# Eml2 – Echinoderm microtubule-associated protein-like 2, Rattus norvegicus [Q6P6T4]

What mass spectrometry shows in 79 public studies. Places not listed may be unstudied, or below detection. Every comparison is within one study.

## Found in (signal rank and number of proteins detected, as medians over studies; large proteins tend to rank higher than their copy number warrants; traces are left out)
- ependymal cells  #300 of 1100 (1 study)
- NR8383 macrophages  #320 of 1300 (1 study)
- lung  #700 of 5100 (3 studies, 620 to 950)
- PC12 cells  #640 of 3600 (3 studies, 190 to 1400)
- cultured neuronal cells  #860 of 6300 (1 study)
- trigeminal ganglion  #770 of 4800 (1 study)
- bronchoalveolar lavage fluid  #240 of 470 (1 study)
- NR8383 cells  #690 of 3700 (2 studies, 310 to 1100)
- right atrium  #880 of 5700 (1 study)
- primitive heart tube  #990 of 7100 (1 study)
- left atrium  #970 of 5600 (1 study)
- cerebellar white matter  #910 of 4900 (1 study)
- cerebrospinal fluid  #450 of 990 (1 study)
- prostate  #900 of 3900 (1 study)
- left ventricle  #1200 of 5400 (1 study)
- right ventricle  #1200 of 5300 (1 study)
- spinal cord  #1200 of 5500 (4 studies, 370 to 1500)
- lateral septum  #1100 of 3800 (1 study)
- neurointermediate lobe of pituitary  #1500 of 7400 (2 studies, 1300 to 1700)
- astrocytes  #1100 of 3700 (1 study)
- Sertoli cells  #1200 of 4400 (1 study)
- heart  #1300 of 4300 (8 studies, middle half 1000 to 1500)
- kidney  #1400 of 5100 (5 studies, 1200 to 1700)
- kidney tubules  #1500 of 5900 (1 study)
- submandibular gland  #1400 of 4700 (1 study)
- colon  #850 of 1800 (1 study)
- ovary  #1000 of 2400 (1 study)
- frontal cortex  #1600 of 5800 (2 studies, 1400 to 1800)
- heart primordium  #1800 of 7200 (1 study)
- spleen  #1200 of 2600 (1 study)
- cardiomyocytes  #1400 of 4000 (3 studies, 1100 to 2400)
- cardiac fibroblasts  #1200 of 2800 (1 study)
- hippocampus  #1600 of 4600 (8 studies, middle half 1300 to 1900)
- cerebellum molecular layer  #1700 of 5100 (1 study)
- heart ventricle  #1100 of 2100 (1 study)
- heart left ventricle  #1400 of 3300 (4 studies, 1200 to 1700)
- urine  #1100 of 1900 (1 study)
- medial prefrontal cortex  #1700 of 4500 (1 study)
- skeletal muscle  #1300 of 2600 (2 studies, 1200 to 1400)
- cochlea  #1100 of 2000 (1 study)
- spinal dorsal horn  #1100 of 1700 (1 study)
- glomerulus  #2100 of 6200 (1 study)
- neocortex  #1500 of 3300 (1 study)
- nucleus accumbens  #2100 of 5900 (2 studies)
- medial amygdala  #1900 of 4500 (1 study)
- brain  #1600 of 3000 (6 studies, 1000 to 1900)
- cerebral cortex  #1800 of 3900 (1 study)
- testis  #1600 of 3000 (4 studies, 1300 to 2100)
- liver  #1800 of 3500 (10 studies, middle half 1400 to 2100)
- thymus  #2000 of 3800 (1 study)
- spermatocytes  #2100 of 4300 (1 study)
- spermatids  #2300 of 4200 (1 study)
- bone marrow mesenchymal stromal cells  #3300 of 7300 (1 study)
- INS-1E cells  #6800 of 10000 (1 study)

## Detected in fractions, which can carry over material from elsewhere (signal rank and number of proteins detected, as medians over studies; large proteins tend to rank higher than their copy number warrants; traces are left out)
- PC12 cells, culture medium  #150 of 1900 (1 study)
- cultured neuronal cells, culture medium  #480 of 2900 (1 study)
- frontal cortex, synaptosomes  #1800 of 6700 (1 study)

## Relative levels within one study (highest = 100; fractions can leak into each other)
- lung 100, kidney 45, brain 43, heart 39, down to liver 27
- lung 100, kidney 64, skeletal muscle 59, testis 37
- fractions of INS-1E cells: nucleus 100, membranes 29, whole 17

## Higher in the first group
- 3 days of differentiation vs undifferentiated myoblasts — membrane-enriched fraction of rat L6 myoblast cell line differentiated into myotubes — 1.6× (n=3)
- 7-day myotubes vs undifferentiated myoblasts — membrane-enriched fraction of rat L6 myoblast cell line differentiated into myotubes — 2.6× (n=3)
- Fbxw7 siRNA knockdown vs non-targeting control siRNA — rat primary oligodendrocyte precursor cells differentiated into oligodendrocytes in culture for 72 h after siRNA electroporation — 1.5× (n=5)

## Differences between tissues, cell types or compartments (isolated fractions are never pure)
- defect callus with scaffold vs contralateral bone, diabetic rats, 21 days — femoral bone tissue of rats — 1.8× lower (n=4)
- nucleus vs total lysate — Rattus norvegicus INS-1E cells — 5.6× higher (n=3)
- kidney vs lung — Rattus norvegicus — 2× lower (n=8, technical repeats)
- testis vs kidney — Rattus norvegicus — 1.7× lower (n=4)